Title: Gallus gallus EHMT1, Uncharacterized protein

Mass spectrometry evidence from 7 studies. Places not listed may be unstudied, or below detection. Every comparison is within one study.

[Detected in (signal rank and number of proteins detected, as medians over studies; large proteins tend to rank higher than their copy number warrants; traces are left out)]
• chondrogenic micromass culture — rank 1600 of 5900 (1 study)
• bursa of Fabricius (Gallus gallus with Reticuloendotheliosis virus) — rank 1700 of 5600 (1 study)
• midbrain — rank 1900 of 5800 (1 study)
• DT40 cells — rank 1800 of 5100 (2 studies, 1500 to 2100)
• brain — rank 3800 of 6300 (1 study)

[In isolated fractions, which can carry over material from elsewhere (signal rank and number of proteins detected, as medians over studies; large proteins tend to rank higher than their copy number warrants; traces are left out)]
• DT40 cells, chromatin — rank 350 of 4200 (1 study)

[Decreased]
• chondrogenic micromass cultures from chicken embryonic limb bud chondroprogenitor cells; day 15 vs day 1 of chondrogenic culture: 3.5-fold (n=3)
• chondrogenic micromass cultures from chicken embryonic limb bud chondroprogenitor cells; day 6 vs day 1 of chondrogenic culture: 1.6-fold (n=3)

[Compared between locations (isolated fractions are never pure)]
• Gallus gallus embryo cells; migrasomes (collagen) vs cell body: 2.3-fold lower (n=3)
• Gallus gallus embryo cells; migrasomes (trypsin) vs cell body: 2-fold lower (n=2)